PF3D7_1143400 (Eukaryotic translation initiation factor 4C) in Plasmodium falciparum [Q8IHT2]

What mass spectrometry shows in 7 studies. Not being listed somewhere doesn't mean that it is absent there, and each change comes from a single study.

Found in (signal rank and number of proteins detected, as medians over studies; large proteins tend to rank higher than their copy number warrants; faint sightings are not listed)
cultured cells (Plasmodium falciparum with Homo sapiens) [#320 of 2500 (1 study)]
asexual blood stage (Plasmodium falciparum with Homo sapiens) [#520 of 5900 (1 study)]
gametocytes [#620 of 4300 (1 study)]
cultured cells [#820 of 3800 (2 studies, 700 to 950)]
stage V gametocytes [#1000 of 2300 (1 study)]

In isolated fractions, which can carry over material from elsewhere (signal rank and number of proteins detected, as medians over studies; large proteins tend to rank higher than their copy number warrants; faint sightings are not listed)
gametocytes, 45-60% sucrose fraction [#480 of 1700 (1 study)]

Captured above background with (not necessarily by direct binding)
PfAP2-P-3HA pull-down vs control pull-down [anti-HA immunoprecipitates from Plasmodium falciparum DiCre clone II3 parasites in human erythrocytes at 16 h post-invasion]: quantified only in PfAP2-P-3HA IP (n=3)